== Protein LTO1 (LTO1), Saccharomyces cerevisiae ==

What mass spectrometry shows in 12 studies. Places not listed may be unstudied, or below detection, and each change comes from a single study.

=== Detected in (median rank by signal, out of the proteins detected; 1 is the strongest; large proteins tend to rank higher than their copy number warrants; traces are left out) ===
• cultured cells; rank 2300 of 3700 (10 studies, middle half 1800 to 2500)

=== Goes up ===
• 37 °C for 60 min vs 25 °C, Hsf1-depleted Msn2/4-deleted cells, in Saccharomyces cerevisiae cells: quantified only in Mutant pellet 37C (n=3)
• Hsf1 depletion with Msn2/Msn4 deletion vs wild type, at 37 °C for 60 min, in Saccharomyces cerevisiae cells: quantified only in Mutant pellet 37C (n=3)
• 2 h recovery vs YPE growth, wild type, in Saccharomyces cerevisiae cells: 1.5x (n=3)

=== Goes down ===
• 42 °C for 60 min vs 25 °C, Hsf1-depleted Msn2/4-deleted cells, in Saccharomyces cerevisiae cells: 4.4x (n=3)